## Cryptococcus neoformans CNAG_03873 – Uncharacterized protein

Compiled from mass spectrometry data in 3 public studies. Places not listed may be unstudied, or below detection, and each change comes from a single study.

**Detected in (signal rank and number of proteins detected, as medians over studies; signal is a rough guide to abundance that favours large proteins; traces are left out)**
cultured cells | rank 1100 of 2700 (3 studies, 260 to 1300)

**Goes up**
Cryptococcus neoformans KN99 cells | DMEM at 37°C and 5% CO2 vs YPD at 30°C, wild type | 3.9x (n=4)
Cryptococcus neoformans serotype A strains cultured in YPD broth | hypervirulent isolate UgCl422 vs reference strain KN99α | 2.4x (n=4)